# ASCC3 – Activating signal cointegrator 1 complex subunit 3, Homo sapiens (entries 1 to 242 of 727)

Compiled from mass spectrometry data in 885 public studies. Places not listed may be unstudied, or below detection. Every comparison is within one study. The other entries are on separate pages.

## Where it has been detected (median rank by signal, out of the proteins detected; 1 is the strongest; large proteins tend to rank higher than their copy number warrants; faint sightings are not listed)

fibroblasts (Homo sapiens with Human betaherpesvirus 5): #120 of 6900 (1 study)
cultured breast cell line: #130 of 6900 (1 study)
D283 Med cells: #200 of 9600 (1 study)
THP-1 macrophages (Homo sapiens with Vaccinia virus): #210 of 7200 (1 study)
mesangial cells: #240 of 6800 (1 study)
NCI-H292 cells: #230 of 6000 (1 study)
cervical squamous cell carcinoma cells: #240 of 6300 (1 study)
MRC-5 cells (Homo sapiens with Simian adenovirus Y25 with Severe acute respiratory syndrome coronavirus 2): #240 of 5900 (1 study)
giant cell tumor of bone cells: #260 of 7000 (1 study)
HFFF2 cells: #300 of 6700 (1 study)
urothelial cells (Homo sapiens with BK polyomavirus): #320 of 7500 (1 study)
urothelial cells: #370 of 7500 (1 study)
K029A cells: #360 of 6600 (1 study)
kidney tubular epithelial cells: #460 of 9200 (1 study)
1BR3-hTERT cells: #420 of 7400 (1 study)
HCT-15 cells: #370 of 5400 (1 study)
fibroblasts (Homo sapiens with Murine respirovirus): #440 of 7300 (1 study)
NALM-6 cells: #470 of 8100 (1 study)
NCI-H929 cells: #480 of 8500 (1 study)
HFFF2 cells (Homo sapiens with Human betaherpesvirus 5): #440 of 6800 (1 study)
MDA-MB-231-LM2 cells: #400 of 5600 (1 study)
RC-K8 cells: #480 of 7800 (1 study)
RT-112 cells: #280 of 2600 (1 study)
osteoblasts: #470 of 7100 (1 study)
BT-20 cells: #500 of 8100 (1 study)
TEX cells: #460 of 6800 (1 study)
patient-derived tumoroids: #460 of 6600 (1 study)
OCI-Ly1 cells: #510 of 7900 (1 study)
NCI-H1568 cells: #490 of 7200 (1 study)
A549 cells (Homo sapiens with Simian adenovirus Y25 with Severe acute respiratory syndrome coronavirus 2): #480 of 6400 (1 study)
GSC456 glioblastoma stem cells: #510 of 7000 (1 study)
LM2 cells: #550 of 7400 (1 study)
TIG-3 cells: #520 of 6700 (1 study)
SNU-C5 cells (Homo sapiens with Escherichia coli): #610 of 9100 (1 study)
JJN-3 cells: #590 of 8400 (1 study)
osteosarcoma cells: #560 of 7100 (1 study)
MCF7 and T47D cells: #570 of 7400 (1 study)
renal proximal tubular epithelial cells (Homo sapiens with BK polyomavirus): #580 of 7500 (1 study)
renal proximal tubular epithelial cells: #600 of 7500 (1 study)
HEK293 Flp-In cells: #660 of 8400 (1 study)
foreskin fibroblasts: #610 of 7200 (1 study)
SNU-C5 cells: #670 of 8000 (1 study)
T2 cells: #540 of 4700 (1 study)
N/TERT-1 keratinocytes: #650 of 6900 (1 study)
Flp-In 293 cells: #730 of 7700 (1 study)
ovarian clear cell carcinoma cells: #670 of 6100 (1 study)
NLF cells: #510 of 3600 (1 study)
embryoid bodies: #740 of 7200 (1 study)
urothelial tumoroids: #550 of 3800 (1 study)
A375R cells: #670 of 5600 (1 study)
HFFF-TERT fibroblasts (Homo sapiens with Human betaherpesvirus 5): #750 of 7000 (2 studies, 610 to 900)
lentoid bodies: #850 of 8700 (1 study)
NBL-S cells: #570 of 3900 (1 study)
ARPE-19 cells: #760 of 6600 (2 studies, 530 to 990)
skin mast cells: #520 of 2900 (1 study)
HFFF-TERT fibroblasts: #810 of 6900 (2 studies, 700 to 920)
iPSC-derived neural cells: #910 of 8300 (1 study)
HFFF-TERT fibroblasts (Homo sapiens with Vaccinia virus): #840 of 6900 (2 studies, 680 to 1000)
HaCaT cells (Homo sapiens with Human alphaherpesvirus 1): #770 of 5800 (1 study)
placenta barrier model: #850 of 7000 (1 study)
bone marrow mesenchymal stem cells: #760 of 5500 (2 studies, 260 to 1300)
LS180 cells: #1100 of 11000 (1 study)
1321N1 cells: #1100 of 11000 (1 study)
iPSC-derived neuronal cells: #910 of 7600 (1 study)
LP-1 cells: #960 of 8100 (1 study)
MDA-MB-468 cells: #840 of 6200 (4 studies, 170 to 1200)
organotypic epidermis: #880 of 6700 (1 study)
pleura: #800 of 5500 (1 study)
Hep3B2.1-7 cells: #900 of 6600 (1 study)
OPM-2 cells: #1000 of 8100 (1 study)
SCC13 cells: #740 of 4400 (1 study)
bone marrow-derived mesenchymal stromal cells: #290 of 650 (1 study)
SNU-423 cells: #940 of 6600 (1 study)
low-grade serous ovarian cancer cells: #680 of 3400 (1 study)
liver sinusoidal endothelial cells: #980 of 6800 (1 study)
hepatic stellate cells: #970 of 6400 (1 study)
KBM-7 cells: #1100 of 7500 (1 study)
U1 cells (Homo sapiens with Human immunodeficiency virus 1): #1000 of 6400 (1 study)
trophectoderm-like cells: #1200 of 8600 (1 study)
stem cell-derived cerebral organoids: #950 of 5600 (1 study)
MelJuSo cells: #1100 of 6700 (1 study)
A549-hACE2 cells (Homo sapiens with Severe acute respiratory syndrome coronavirus 2): #1100 of 6700 (1 study)
A549-hACE2 cells: #1100 of 6700 (1 study)
BT-549 cells: #1100 of 7000 (3 studies, 740 to 3300)
urothelial tumor cells: #810 of 3700 (1 study)
SU.86.86 cells: #1200 of 7900 (1 study)
TT cells: #1200 of 8100 (1 study)
HaCaT cells: #1000 of 5800 (5 studies, 560 to 2800)
proximal tubular epithelial cells: #1100 of 6400 (1 study)
SK-MEL-28 cells: #1400 of 11000 (1 study)
A-498 cells: #1200 of 7400 (1 study)
BJ-5ta cells: #1100 of 6400 (1 study)
iPSC-derived astrocytes (Homo sapiens with JC polyomavirus): #1200 of 7600 (1 study)
GAMG cells: #1200 of 7000 (2 studies, 1000 to 1300)
MRC-5 cells: #970 of 4700 (2 studies, 250 to 1700)
cultured cancer cells: #1300 of 8300 (1 study)
LNCaP AI cells: #1200 of 6700 (1 study)
RPMI-8226 cells: #1100 of 6200 (2 studies, 300 to 1900)
adipose tissue mast cells: #780 of 3000 (1 study)
lymphoblastoid cells: #860 of 3600 (2 studies, 350 to 1400)
iPSC-derived myoblasts: #1100 of 5700 (1 study)
WM239A cells: #1200 of 7200 (1 study)
blood outgrowth endothelial cells: #1300 of 8300 (1 study)
fibroblasts (Homo sapiens with human cytomegalovirus): #1200 of 6600 (1 study)
RKO cells: #1200 of 6500 (6 studies, 430 to 2300)
bronchial epithelial cells (Homo sapiens with Severe acute respiratory syndrome-related coronavirus): #1100 of 5400 (1 study)
cardiac endothelial cells: #1300 of 8400 (1 study)
bronchial epithelial cells (Homo sapiens with Severe acute respiratory syndrome coronavirus 2): #1100 of 5400 (1 study)
HPAC cells: #1200 of 6100 (1 study)
bladder cancer cell lines: #1000 of 4900 (1 study)
Hs 578T cells: #1100 of 5600 (2 studies, 1000 to 1200)
lung endothelial cells: #1400 of 8500 (1 study)
HBEC3-KT cells: #1000 of 4600 (1 study)
kidney endothelial cells: #1400 of 8500 (1 study)
cholangiocytes: #1300 of 7500 (1 study)
OKF6/TERT1 cells: #970 of 4100 (1 study)
brain endothelial cells: #1400 of 8500 (1 study)
SiHa cells (Homo sapiens with Human papillomavirus type 16): #960 of 3900 (1 study)
HCCLM3 cells: #1200 of 5800 (1 study)
liver endothelial cells: #1400 of 8400 (1 study)
VL-17A cells: #1200 of 6100 (1 study)
pericytes: #1300 of 6500 (1 study)
T47D cells: #1200 of 5900 (3 studies, 390 to 3400)
soleus muscle: #1200 of 5800 (1 study)
Huh7 cells (Homo sapiens with MERS coronavirus): #1300 of 6900 (1 study)
meibomian gland carcinoma cells: #1000 of 3800 (1 study)
EOL-1 cells: #1300 of 5900 (1 study)
SET-2 cells: #1300 of 5900 (1 study)
PL-21 cells: #1300 of 5700 (1 study)
OCI-AML5 cells: #1300 of 5900 (1 study)
ML-2 cells: #1300 of 5800 (1 study)
U937 cells: #1300 of 6100 (4 studies, 560 to 2400)
KM12L4a cells: #1300 of 5600 (1 study)
cancer-associated fibroblasts: #1400 of 6700 (2 studies, 530 to 2200)
WaGa cells (Homo sapiens with Merkel cell polyomavirus): #1100 of 4200 (1 study)
SUM159PT cells: #1300 of 5600 (5 studies, 270 to 2900)
UM-UC-3 cells: #1100 of 4100 (2 studies, 920 to 1300)
SCaBER cells: #1200 of 5400 (1 study)
SD-1 cells: #1300 of 5700 (1 study)
endothelial cells: #1100 of 4300 (1 study)
A549 cells (Homo sapiens with Influenza B virus): #1300 of 5300 (1 study)
mesenchymal stem cells: #1400 of 6300 (3 studies, 550 to 1800)
SKM-1 cells: #1300 of 6000 (1 study)
valve interstitial cells: #1500 of 7600 (1 study)
Expi293F cells: #1000 of 3400 (1 study)
induced pluripotent stem cells: #1500 of 7700 (15 studies, middle half 1100 to 2500)
MCF10A cells: #1400 of 6300 (7 studies, 210 to 2700)
OCI-AML2 cells: #1300 of 5200 (2 studies, 1200 to 1300)
colorectal cancer organoids: #1400 of 6300 (2 studies, 770 to 2000)
cancer cell lines: #1500 of 6900 (2 studies, 780 to 2200)
tumor pericytes: #1300 of 5600 (1 study)
GP2d cells: #1400 of 6200 (1 study)
monocyte-derived mature dendritic cells (Homo sapiens with Human alphaherpesvirus 2): #1100 of 3900 (1 study)
N/TERT keratinocytes: #1200 of 4700 (1 study)
KG-1a cells: #1400 of 6000 (1 study)
blood platelets: #1200 of 4100 (1 study)
MM6 cells: #1400 of 5900 (1 study)
skeletal muscle fibers: #960 of 2800 (2 studies, 950 to 970)
SIG-M5 cells: #1400 of 5800 (1 study)
Flp-In T-REx 293 cells: #1700 of 8300 (1 study)
induced neurons: #1600 of 7600 (3 studies, 700 to 2900)
bone marrow stromal stem cells: #1100 of 3700 (1 study)
Ewing sarcoma cells: #1600 of 7300 (1 study)
293T cells: #1600 of 7600 (1 study)
UT-7 cells: #1400 of 5900 (1 study)
NB1 cells: #1700 of 8300 (2 studies, 320 to 3000)
293T cells (Homo sapiens with Severe acute respiratory syndrome coronavirus 2): #1600 of 7600 (1 study)
COR-L24 cells: #1700 of 8500 (1 study)
HEL92.1.7 cells: #1400 of 5800 (1 study)
colon organoids: #1400 of 5400 (2 studies, 620 to 2100)
U-87 MG cells: #1600 of 7400 (3 studies, 500 to 2800)
naive pluripotent stem cells: #1200 of 4300 (1 study)
dermal microvascular endothelial cells: #1600 of 6700 (2 studies, 600 to 2500)
SW1990 cells: #1600 of 7000 (1 study)
HL-60 cells: #1400 of 5500 (4 studies, 390 to 2000)
MEL202 R625G-DEG cells: #1700 of 7900 (1 study)
iPSC-derived cardiac cells: #1600 of 6800 (1 study)
synovial membrane: #1600 of 7000 (1 study)
mature monocyte-derived dendritic cells (Homo sapiens with human herpesvirus 2): #1200 of 3800 (1 study)
HFF-1 cells (Homo sapiens with Human betaherpesvirus 5): #1400 of 5100 (1 study)
Caco-2 cells: #1400 of 5200 (5 studies, 170 to 2200)
MCF-7 cells: #1600 of 6500 (18 studies, middle half 950 to 2400)
Huh7 cells (Homo sapiens with SARS coronavirus): #1600 of 6500 (1 study)
pericytes (Homo sapiens with Human immunodeficiency virus 1 with Severe acute respiratory syndrome coronavirus 2): #1600 of 6500 (1 study)
embryonic stem cells: #1700 of 7200 (5 studies, 500 to 4000)
HPNE cells: #1400 of 4900 (1 study)
CHP-212 cells: #870 of 1900 (1 study)
iPSC-derived microglia: #1600 of 6700 (2 studies, 1300 to 1900)
NB4 cells: #1500 of 6000 (1 study)
PLB-985 cells: #1500 of 5900 (1 study)
KYSE-270 cells: #1800 of 8300 (1 study)
bone marrow mesenchymal progenitor cells: #1200 of 3500 (1 study)
HT-1080 cells: #1400 of 5000 (5 studies, 640 to 2600)
HUVEC: #1600 of 6500 (5 studies, 880 to 2900)
A673 cells: #1600 of 5900 (2 studies, 1200 to 1900)
Caco-2 cells (Homo sapiens with Severe acute respiratory syndrome coronavirus 2): #1500 of 5200 (3 studies, 1000 to 2100)
Mono-Mac-6 cells: #1600 of 6000 (1 study)
dermal lymphatic endothelial cells: #1400 of 4600 (1 study)
Ewing sarcoma xenograft tumors (Homo sapiens with Mus musculus): #1500 of 5600 (1 study)
aortic endothelial cells: #1600 of 6100 (2 studies, 1500 to 1700)
pericytes (Homo sapiens with Severe acute respiratory syndrome coronavirus 2): #1600 of 6500 (1 study)
fibroblasts: #1700 of 6800 (5 studies, 120 to 3000)
glioma stem cells: #1700 of 7000 (3 studies, 1400 to 2300)
esophagus: #1600 of 5800 (3 studies, 1200 to 2100)
substantia nigra: #1500 of 5200 (1 study)
MIA PaCa-2 cells: #1600 of 6100 (8 studies, middle half 1500 to 2300)
iPS cells: #1300 of 3800 (4 studies, 1000 to 2900)
lung microvascular endothelial cells: #1400 of 4600 (1 study)
hTERT RPE-1 cells: #1800 of 7100 (3 studies, 380 to 2500)
HFFF-TERT fibroblasts (Homo sapiens with human cytomegalovirus): #1600 of 5800 (1 study)
DKFZ-BT40 cells: #1600 of 5600 (1 study)
brain microvascular endothelial cells: #1500 of 4900 (5 studies, 1100 to 2500)
trophoblast stem cells: #1500 of 5200 (2 studies, 660 to 2400)
T24 cells: #1900 of 7700 (2 studies, 770 to 3000)
KG-1 cells: #1700 of 6000 (1 study)
umbilical vein endothelial cells: #1600 of 5900 (3 studies, 1600 to 1700)
ChiPS4 cells: #1300 of 3900 (1 study)
ME-1 cells: #1600 of 5800 (1 study)
LS1034 cells: #1900 of 7900 (1 study)
SKOV3-IP1 cells: #1700 of 6300 (1 study)
HT-29 cells: #1900 of 7100 (6 studies, 510 to 3200)
skeletal muscle myotubes: #1300 of 3300 (1 study)
BxPC-3 cells: #1300 of 3400 (2 studies)
bone marrow mesenchymal stromal cells: #1700 of 5800 (1 study)
enteroids: #1800 of 6300 (1 study)
aortic smooth muscle cells: #1600 of 5300 (1 study)
liver spheroids: #1700 of 5900 (1 study)
SaOS-2 cells: #1700 of 5400 (2 studies, 1200 to 2200)
KM12 cells: #1700 of 5500 (2 studies, 1600 to 1700)
DAOY cells: #1800 of 5900 (2 studies, 1600 to 1900)
A549 cells (Homo sapiens with Influenza A virus): #1900 of 7100 (4 studies, 1500 to 2500)
OVCAR-8 cells: #1900 of 6600 (1 study)
MOLT-4 cells: #1700 of 5600 (2 studies, 1200 to 2200)
HEK293 cells: #1900 of 6700 (38 studies, middle half 1500 to 2600)
tumor: #1800 of 6200 (1 study)
skin-derived mast cells: #1500 of 4100 (1 study)
PSN1 cells: #2200 of 8900 (1 study)
platelets: #1400 of 3600 (2 studies, 800 to 2000)
blood neutrophils: #1600 of 4500 (3 studies, 1200 to 3100)
Tig120 fibroblasts: #1400 of 3500 (1 study)
bone marrow plasma cells: #1600 of 4900 (2 studies, 620 to 2600)
RS4;11 cells: #1800 of 5800 (1 study)